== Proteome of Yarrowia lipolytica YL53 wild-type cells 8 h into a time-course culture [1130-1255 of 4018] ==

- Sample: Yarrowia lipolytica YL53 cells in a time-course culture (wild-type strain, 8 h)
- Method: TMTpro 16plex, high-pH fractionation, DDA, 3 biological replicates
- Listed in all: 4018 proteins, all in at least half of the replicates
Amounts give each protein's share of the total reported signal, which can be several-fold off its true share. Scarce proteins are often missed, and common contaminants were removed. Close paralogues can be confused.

1130. YALI_CBS10739_D006920.1 Note:Similar to fma1 Methionine aminopeptidase 1 (Schizosaccharomyces pombe (strain 972 / ATCC 24843)): 240 ppm
1131. YALI_CBS10739_B004330.1 Note:Similar to PEX6 Peroxisomal ATPase PEX6 (Yarrowia lipolytica (strain CLIB 122 / E 150)): 240 ppm
1132. YALI_CBS10739_A006750.2 Note:Protein of unknown function: 240 ppm
1133. YALI_CBS10739_E009210.1 Note:Similar to SPAC13C5.04 Putative glutamine amidotransferase-like protein C13C5.04 (Schizosaccharomyces pombe (strain 972 / ATCC 24843)): 240 ppm
1134. YALI_CBS10739_E000100.1 Note:Similar to MRPL10 Large ribosomal subunit protein uL15m (Saccharomyces cerevisiae (strain ATCC 204508 / S288c)): 240 ppm
1135. YALI_CBS10739_E006070.1 Note:Similar to TRP2 Anthranilate synthase component 1 (Saccharomyces cerevisiae (strain ATCC 204508 / S288c)): 240 ppm
1136. YALI_CBS10739_C008860.1 Note:Similar to COQ8 Atypical kinase COQ8, mitochondrial (Saccharomyces cerevisiae (strain ATCC 204508 / S288c)): 240 ppm
1137. YALI_CBS10739_C011780.1 Note:Similar to HMGCL Hydroxymethylglutaryl-CoA lyase, mitochondrial (Bos taurus): 240 ppm
1138. YALI_CBS10739_E015580.1 Note:Similar to CTP1 Tricarboxylate transport protein (Saccharomyces cerevisiae (strain ATCC 204508 / S288c)): 240 ppm
1139. YALI_CBS10739_D003910.1 Note:Similar to DBP3 ATP-dependent RNA helicase DBP3 (Yarrowia lipolytica (strain CLIB 122 / E 150)): 240 ppm
1140. YALI_CBS10739_D003690.1 Note:Similar to NUP53 Nucleoporin NUP53 (Saccharomyces cerevisiae (strain ATCC 204508 / S288c)): 240 ppm
1141. YALI_CBS10739_C008070.1 Note:Similar to SPAC17A5.08 Uncharacterized membrane protein C17A5.08 (Schizosaccharomyces pombe (strain 972 / ATCC 24843)): 240 ppm
1142. YALI_CBS10739_E001660.1 Note:Similar to DIS3 Exosome complex exonuclease DIS3 (Saccharomyces cerevisiae (strain ATCC 204508 / S288c)): 240 ppm
1143. YALI_CBS10739_C008770.1 Note:Protein of unknown function: 240 ppm
1144. YALI_CBS10739_C001810.1 Note:Protein of unknown function: 240 ppm
1145. HEM3 Note:Similar to HEM3 Porphobilinogen deaminase (Yarrowia lipolytica (strain CLIB 122 / E 150)): 240 ppm
1146. YALI_CBS10739_D010110.1 Note:Similar to nuo-12 Acyl carrier protein, mitochondrial (Neurospora crassa (strain ATCC 24698 / 74-OR23-1A / CBS 708.71 / DSM 1257 / FGSC 987)): 240 ppm
1147. YALI_CBS10739_F002410.1 Note:Similar to ERG19 Diphosphomevalonate decarboxylase ERG19 (Gibberella zeae (strain ATCC MYA-4620 / CBS 123657 / FGSC 9075 / NRRL 31084 / PH-1)): 240 ppm
1148. YALI_CBS10739_C011310.1 Note:Protein of unknown function: 240 ppm
1149. YALI_CBS10739_E010230.1 Note:Similar to F46B6.12 UPF0587 protein F46B6.12 (Caenorhabditis elegans): 240 ppm
1150. YALI_CBS10739_C006070.1 Note:Similar to WRS1 Tryptophan--tRNA ligase, cytoplasmic (Saccharomyces cerevisiae (strain ATCC 204508 / S288c)): 240 ppm
1151. srp72 Note:Similar to srpa-72 Signal recognition particle subunit SRP72 (Caenorhabditis elegans): 240 ppm
1152. YALI_CBS10739_F009890.1 Note:Similar to SPCC550.07 Putative amidase C550.07 (Schizosaccharomyces pombe (strain 972 / ATCC 24843)): 240 ppm
1153. YALI_CBS10739_A004810.1 Note:Similar to gar1 D-galacturonate reductase (Hypocrea jecorina): 240 ppm
1154. YALI_CBS10739_E015680.1 Note:Similar to RNASEH1 Ribonuclease H1 (Homo sapiens): 230 ppm
1155. YALI_CBS10739_C011570.1 Note:Protein of unknown function: 230 ppm
1156. YALI_CBS10739_A002210.1 Note:Similar to TOM20 Mitochondrial import receptor subunit TOM20 (Saccharomyces cerevisiae (strain ATCC 204508 / S288c)): 230 ppm
1157. YALI_CBS10739_B005160.1 Note:Similar to spn2 Septin homolog spn2 (Schizosaccharomyces pombe (strain 972 / ATCC 24843)): 230 ppm
1158. YALI_CBS10739_C012030.1 Note:Similar to CIMG_00151 Putative 4-hydroxy-2-oxoglutarate aldolase, mitochondrial (Coccidioides immitis (strain RS)): 230 ppm
1159. YALI_CBS10739_C011050.1 Note:Similar to SAP1 Protein SAP1 (Saccharomyces cerevisiae (strain ATCC 204508 / S288c)): 230 ppm
1160. YALI_CBS10739_D000850.1: 230 ppm
1161. YALI_CBS10739_A004960.1 Note:Similar to MIX14 Mitochondrial intermembrane space cysteine motif-containing protein MIX14 (Saccharomyces cerevisiae (strain ATCC 204508 / S288c)): 230 ppm
1162. YALI_CBS10739_D003100.1 Note:Similar to BOI2 BEM1-interacting protein 2 (Saccharomyces cerevisiae (strain ATCC 204508 / S288c)): 230 ppm
1163. YALI_CBS10739_B005740.1: 230 ppm
1164. YALI_CBS10739_B004950.1 Note:Similar to ESD S-formylglutathione hydrolase (Homo sapiens): 230 ppm
1165. YALI_CBS10739_C008510.1 Note:Similar to CAALFM_C101010WA NADH dehydrogenase [ubiquinone] iron-sulfur protein 4, mitochondrial (Candida albicans (strain SC5314 / ATCC MYA-2876)): 230 ppm
1166. YALI_CBS10739_E016410.1 Note:Similar to NUP116 Nucleoporin NUP116/NSP116 (Saccharomyces cerevisiae (strain ATCC 204508 / S288c)): 230 ppm
1167. YALI_CBS10739_D004840.1 Note:Similar to HOM3 Aspartokinase (Candida albicans (strain SC5314 / ATCC MYA-2876)): 230 ppm
1168. YALI_CBS10739_D006570.1 Note:Similar to ubp15 Ubiquitin carboxyl-terminal hydrolase 15 (Schizosaccharomyces pombe (strain 972 / ATCC 24843)): 230 ppm
1169. YALI_CBS10739_E003250.1 Note:Similar to SPAPB24D3.06c UPF0613 protein PB24D3.06c (Schizosaccharomyces pombe (strain 972 / ATCC 24843)): 230 ppm
1170. YALI_CBS10739_E016900.1 Note:Similar to RSC9 Chromatin structure-remodeling complex subunit RSC9 (Saccharomyces cerevisiae (strain ATCC 204508 / S288c)): 230 ppm
1171. LSM4 Note:Similar to LSM4 U6 snRNA-associated Sm-like protein LSm4 (Bos taurus): 230 ppm
1172. YALI_CBS10739_C004740.1 Note:Protein of unknown function: 230 ppm
1173. YALI_CBS10739_C012130.1 Note:Similar to NOP7 Pescadillo homolog (Yarrowia lipolytica (strain CLIB 122 / E 150)): 230 ppm
1174. YALI_CBS10739_A005490.1: 230 ppm
1175. YALI_CBS10739_C011800.1 Note:Similar to RSM19 Small ribosomal subunit protein uS19m (Saccharomyces cerevisiae (strain ATCC 204508 / S288c)): 230 ppm
1176. YALI_CBS10739_F008220.1 Note:Similar to KHD4 K homology domain-containing protein 4 (Mycosarcoma maydis): 230 ppm
1177. YALI_CBS10739_D000460.1 Note:Similar to SPBC11G11.07 Uncharacterized protein C11G11.07 (Schizosaccharomyces pombe (strain 972 / ATCC 24843)): 230 ppm
1178. YALI_CBS10739_E008000.1 Note:Similar to DOT5 Peroxiredoxin DOT5 (Saccharomyces cerevisiae (strain ATCC 204508 / S288c)): 230 ppm
1179. YALI_CBS10739_E015620.1 Note:Similar to RPN11 26S proteasome regulatory subunit RPN11 (Candida glabrata (strain ATCC 2001 / BCRC 20586 / JCM 3761 / NBRC 0622 / NRRL Y-65 / CBS 138)): 230 ppm
1180. YALI_CBS10739_C004250.1 Note:Similar to PGUG_00921 Trimethyllysine dioxygenase (Meyerozyma guilliermondii (strain ATCC 6260 / CBS 566 / DSM 6381 / JCM 1539 / NBRC 10279 / NRRL Y-324)): 230 ppm
1181. YALI_CBS10739_E004780.2 Note:Protein of unknown function: 230 ppm
1182. YALI_CBS10739_F007690.1 Note:Similar to MTP5 Metal tolerance protein 5 (Oryza sativa subsp. japonica): 230 ppm
1183. YALI_CBS10739_A000420.1 Note:Similar to YKR070W Mitochondrial hydrolase YKR070W (Saccharomyces cerevisiae (strain ATCC 204508 / S288c)): 230 ppm
1184. YALI_CBS10739_E004330.1 Note:Protein of unknown function: 230 ppm
1185. YALI_CBS10739_D003630.1 Note:Similar to ssp1 Serine/threonine-protein kinase ssp1 (Schizosaccharomyces pombe (strain 972 / ATCC 24843)): 230 ppm
1186. YALI_CBS10739_D008340.1 Note:Similar to SVL3 Styryl dye vacuolar localization protein 3 (Saccharomyces cerevisiae (strain ATCC 204508 / S288c)): 230 ppm
1187. YALI_CBS10739_D009510.1 Note:Similar to APE2 Aminopeptidase 2 (Candida albicans (strain SC5314 / ATCC MYA-2876)): 230 ppm
1188. YALI_CBS10739_E001120.1 Note:Similar to ISW2 ISWI chromatin-remodeling complex ATPase ISW2 (Candida albicans (strain SC5314 / ATCC MYA-2876)): 230 ppm
1189. YALI_CBS10739_D006890.1 Note:Similar to YKE2 Prefoldin subunit 6 (Saccharomyces cerevisiae (strain ATCC 204508 / S288c)): 230 ppm
1190. YALI_CBS10739_A005320.1 Note:Similar to CYT1 Cytochrome b-c1 complex catalytic subunit, mitochondrial (Candida albicans (strain SC5314 / ATCC MYA-2876)): 230 ppm
1191. YALI_CBS10739_A000790.1 Note:Similar to RGD1 RHO GTPase-activating protein RGD1 (Saccharomyces cerevisiae (strain ATCC 204508 / S288c)): 230 ppm
1192. YALI_CBS10739_F003420.1 Note:Similar to alyref-b THO complex subunit 4-B (Xenopus laevis): 230 ppm
1193. YKT6 Note:Similar to YKT6 Synaptobrevin homolog YKT6 (Yarrowia lipolytica (strain CLIB 122 / E 150)): 230 ppm
1194. YALI_CBS10739_D000760.1 Note:Similar to RTF1 RNA polymerase-associated protein RTF1 (Saccharomyces cerevisiae (strain ATCC 204508 / S288c)): 230 ppm
1195. YALI_CBS10739_C008410.1 Note:Similar to ssp-1 Peptidyl-prolyl cis-trans isomerase ssp-1 (Neurospora crassa (strain ATCC 24698 / 74-OR23-1A / CBS 708.71 / DSM 1257 / FGSC 987)): 230 ppm
1196. YALI_CBS10739_B001540.1 Note:Similar to Ist1 IST1 homolog (Mus musculus): 230 ppm
1197. YALI_CBS10739_F005470.1 Note:Similar to EXOC6B Exocyst complex component 6B (Homo sapiens): 220 ppm
1198. YALI_CBS10739_A005740.1 Note:Similar to RPN12 26S proteasome regulatory subunit RPN12 (Saccharomyces cerevisiae (strain ATCC 204508 / S288c)): 220 ppm
1199. YALI_CBS10739_C001930.1 Note:Similar to mpr1 Multistep phosphorelay regulator 1 (Schizosaccharomyces pombe (strain 972 / ATCC 24843)): 220 ppm
1200. YALI_CBS10739_C002500.1 Note:Similar to PCYT2 Ethanolamine-phosphate cytidylyltransferase (Bos taurus): 220 ppm
1201. YALI_CBS10739_D008330.1 Note:Similar to sly1 Protein sly1 (Schizosaccharomyces pombe (strain 972 / ATCC 24843)): 220 ppm
1202. YALI_CBS10739_E012850.1 Note:Protein of unknown function: 220 ppm
1203. YALI_CBS10739_E009860.1 Note:Similar to RPC40 DNA-directed RNA polymerases I and III subunit RPAC1 (Saccharomyces cerevisiae (strain ATCC 204508 / S288c)): 220 ppm
1204. YALI_CBS10739_D000210.1 Note:Similar to VMA8 V-type proton ATPase subunit D (Saccharomyces cerevisiae (strain ATCC 204508 / S288c)): 220 ppm
1205. YALI_CBS10739_D006430.1 Note:Protein of unknown function: 220 ppm
1206. YALI_CBS10739_F008540.1 Note:Similar to ndufb7 NADH dehydrogenase [ubiquinone] 1 beta subcomplex subunit 7 (Dictyostelium discoideum): 220 ppm
1207. YALI_CBS10739_E003640.1 Note:Similar to vma13 V-type proton ATPase subunit H (Schizosaccharomyces pombe (strain 972 / ATCC 24843)): 220 ppm
1208. YALI_CBS10739_E012140.1 Note:Similar to MMS2 Ubiquitin-conjugating enzyme variant MMS2 (Saccharomyces cerevisiae (strain ATCC 204508 / S288c)): 220 ppm
1209. YALI_CBS10739_E014330.1 Note:Similar to DAL1 Allantoinase (Saccharomyces cerevisiae (strain ATCC 204508 / S288c)): 220 ppm
1210. YALI_CBS10739_E002730.1 Note:Similar to CHO2 Phosphatidylethanolamine N-methyltransferase (Yarrowia lipolytica (strain CLIB 122 / E 150)): 220 ppm
1211. YALI_CBS10739_F006770.1 Note:Similar to TAN1 tRNA acetyltransferase TAN1 (Saccharomyces cerevisiae (strain ATCC 204508 / S288c)): 220 ppm
1212. YALI_CBS10739_D009620.1 Note:Similar to sim3 NASP-related protein sim3 (Schizosaccharomyces pombe (strain 972 / ATCC 24843)): 220 ppm
1213. YALI_CBS10739_A006590.1 Note:Similar to nup44 Nucleoporin nup44 (Schizosaccharomyces pombe (strain 972 / ATCC 24843)): 220 ppm
1214. UTP10 Note:Similar to UTP10 U3 small nucleolar RNA-associated protein 10 (Yarrowia lipolytica (strain CLIB 122 / E 150)): 220 ppm
1215. YALI_CBS10739_D005280.1 Note:Similar to MRPL1 Large ribosomal subunit protein uL1m (Saccharomyces cerevisiae (strain ATCC 204508 / S288c)): 220 ppm
1216. YALI_CBS10739_B005130.1 Note:Similar to yfcG Disulfide-bond oxidoreductase YfcG (Escherichia coli (strain K12)): 220 ppm
1217. YALI_CBS10739_D001110.1 Note:Similar to GSF2 Glucose-signaling factor 2 (Saccharomyces cerevisiae (strain ATCC 204508 / S288c)): 220 ppm
1218. YALI_CBS10739_C009170.1 Note:Similar to VPS4 Vacuolar protein sorting-associated protein 4 (Candida albicans (strain SC5314 / ATCC MYA-2876)): 220 ppm
1219. YALI_CBS10739_D000750.1 Note:Similar to MRPS5 Small ribosomal subunit protein uS5m (Saccharomyces cerevisiae (strain ATCC 204508 / S288c)): 220 ppm
1220. YALI_CBS10739_E002180.1 Note:Similar to HMG1 3-hydroxy-3-methylglutaryl-coenzyme A reductase 1 (Candida albicans (strain SC5314 / ATCC MYA-2876)): 220 ppm
1221. YALI_CBS10739_C007940.1 Note:Similar to PRS1 Ribose-phosphate pyrophosphokinase 1 (Saccharomyces cerevisiae (strain ATCC 204508 / S288c)): 220 ppm
1222. N7BM Note:Similar to N7BM NADH dehydrogenase [ubiquinone] 1 alpha subcomplex subunit N7BM (Yarrowia lipolytica (strain CLIB 122 / E 150)): 220 ppm
1223. YALI_CBS10739_F008720.1 Note:Similar to MRPL35 Large ribosomal subunit protein mL38 (Saccharomyces cerevisiae (strain ATCC 204508 / S288c)): 220 ppm
1224. YALI_CBS10739_D008840.1 Note:Similar to MRP2 Small ribosomal subunit protein uS14m (Saccharomyces cerevisiae (strain ATCC 204508 / S288c)): 220 ppm
1225. YALI_CBS10739_E001170.1 Note:Similar to prtp Thioredoxin domain-containing protein 5 homolog (Drosophila melanogaster): 220 ppm
1226. YALI_CBS10739_D002050.1 Note:Similar to NUC1 Mitochondrial nuclease (Saccharomyces cerevisiae (strain ATCC 204508 / S288c)): 220 ppm
1227. YALI_CBS10739_C000080.1 Note:Similar to SPBC1718.04 Uncharacterized acyltransferase C1718.04 (Schizosaccharomyces pombe (strain 972 / ATCC 24843)): 220 ppm
1228. YALI_CBS10739_B002670.1 Note:Similar to SPBC660.15 Uncharacterized RNA-binding protein C660.15 (Schizosaccharomyces pombe (strain 972 / ATCC 24843)): 220 ppm
1229. YALI_CBS10739_E010950.1 Note:Similar to YALI0E26851g Eukaryotic translation initiation factor 3 subunit F (Yarrowia lipolytica (strain CLIB 122 / E 150)): 220 ppm
1230. YALI_CBS10739_E011250.1 Note:Similar to cmkA Calcium/calmodulin-dependent protein kinase cmkA (Emericella nidulans (strain FGSC A4 / ATCC 38163 / CBS 112.46 / NRRL 194 / M139)): 220 ppm
1231. SHE3 Note:Protein of unknown function: 210 ppm
1232. YALI_CBS10739_C000500.1 Note:Similar to RIB5 Riboflavin synthase (Meyerozyma guilliermondii (strain ATCC 6260 / CBS 566 / DSM 6381 / JCM 1539 / NBRC 10279 / NRRL Y-324)): 210 ppm
1233. YALI_CBS10739_C009260.1 Note:Similar to YBR242W 5'-deoxynucleotidase YBR242W (Saccharomyces cerevisiae (strain ATCC 204508 / S288c)): 210 ppm
1234. SNF7 Note:Similar to SNF7 Vacuolar-sorting protein SNF7 (Yarrowia lipolytica (strain CLIB 122 / E 150)): 210 ppm
1235. YALI_CBS10739_F007080.1 Note:Protein of unknown function: 210 ppm
1236. YALI_CBS10739_E014410.1 Note:Protein of unknown function: 210 ppm
1237. YALI_CBS10739_E008700.1: 210 ppm
1238. HEM1 Note:Similar to HEM1 5-aminolevulinate synthase, mitochondrial (Yarrowia lipolytica (strain CLIB 122 / E 150)): 210 ppm
1239. YALI_CBS10739_D005140.1 Note:Similar to UFD2 E4 ubiquitin-protein ligase UFD2 (Saccharomyces cerevisiae (strain ATCC 204508 / S288c)): 210 ppm
1240. YALI_CBS10739_E009030.1 Note:Similar to PAF1 RNA polymerase II-associated protein 1 (Saccharomyces cerevisiae (strain ATCC 204508 / S288c)): 210 ppm
1241. YALI_CBS10739_D001370.1 Note:Similar to YALI0D03399g Eukaryotic translation initiation factor 3 subunit L (Yarrowia lipolytica (strain CLIB 122 / E 150)): 210 ppm
1242. YALI_CBS10739_E014540.1 Note:Similar to GCDH Glutaryl-CoA dehydrogenase, mitochondrial (Bos taurus): 210 ppm
1243. YALI_CBS10739_D002560.1 Note:Similar to bun107 UBP9-binding protein bun107 (Schizosaccharomyces pombe (strain 972 / ATCC 24843)): 210 ppm
1244. YALI_CBS10739_E006190.1 Note:Similar to PMT1 Dolichyl-phosphate-mannose--protein mannosyltransferase 1 (Saccharomyces cerevisiae (strain ATCC 204508 / S288c)): 210 ppm
1245. YALI_CBS10739_E011520.1 Note:Similar to SPAC3H8.02 CRAL-TRIO domain-containing protein C3H8.02 (Schizosaccharomyces pombe (strain 972 / ATCC 24843)): 210 ppm
1246. YALI_CBS10739_B005170.1 Note:Similar to mrpl32 Large ribosomal subunit protein bL32m (Neurospora crassa (strain ATCC 24698 / 74-OR23-1A / CBS 708.71 / DSM 1257 / FGSC 987)): 210 ppm
1247. YALI_CBS10739_D005030.1 Note:Similar to MTR4 ATP-dependent RNA helicase DOB1 (Saccharomyces cerevisiae (strain ATCC 204508 / S288c)): 210 ppm
1248. YALI_CBS10739_C002490.1 Note:Similar to SIS2 Protein SIS2 (Candida tropicalis): 210 ppm
1249. YALI_CBS10739_E013940.1 Note:Similar to YER010C 4-hydroxy-4-methyl-2-oxoglutarate aldolase (Saccharomyces cerevisiae (strain ATCC 204508 / S288c)): 210 ppm
1250. YALI_CBS10739_F005480.1 Note:Similar to MRP4 Small ribosomal subunit protein uS2m (Saccharomyces cerevisiae (strain ATCC 204508 / S288c)): 210 ppm
1251. ERB1 Note:Similar to ERB1 Ribosome biogenesis protein ERB1 (Yarrowia lipolytica (strain CLIB 122 / E 150)): 210 ppm
1252. YALI_CBS10739_E001860.1 Note:Similar to SPCC1494.01 UPF0676 protein C1494.01 (Schizosaccharomyces pombe (strain 972 / ATCC 24843)): 210 ppm
1253. PAM18 Note:Similar to PAM18 Mitochondrial import inner membrane translocase subunit TIM14 (Yarrowia lipolytica (strain CLIB 122 / E 150)): 210 ppm
1254. YALI_CBS10739_C004620.1 Note:Similar to YMR295C Uncharacterized protein YMR295C (Saccharomyces cerevisiae (strain ATCC 204508 / S288c)): 210 ppm
1255. YALI_CBS10739_E006650.1 Note:Similar to vma7 V-type proton ATPase subunit F (Botryotinia fuckeliana (strain B05.10)): 210 ppm